## MOP10.6 (Outer membrane OMP85 family protein), Arabidopsis thaliana [Q9FFG3]

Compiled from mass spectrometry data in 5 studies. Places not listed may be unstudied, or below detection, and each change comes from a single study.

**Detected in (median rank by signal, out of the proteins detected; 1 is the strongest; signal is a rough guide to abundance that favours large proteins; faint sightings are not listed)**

- mature pollen — rank 910 of 3700 (1 study)
- seed — rank 2400 of 7800 (1 study)
- seedling — rank 4600 of 6800 (1 study)
- whole plant — rank 5700 of 10000 (1 study)

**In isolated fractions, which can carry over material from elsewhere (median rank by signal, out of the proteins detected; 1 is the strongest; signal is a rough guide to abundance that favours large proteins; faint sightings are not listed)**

- seed, polysomes — rank 1500 of 5300 (1 study)

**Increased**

- imbibed (48 h) vs after-ripened seeds, monosomal fraction, in seeds of Arabidopsis thaliana accession Cvi-0: 2.6x (n=3)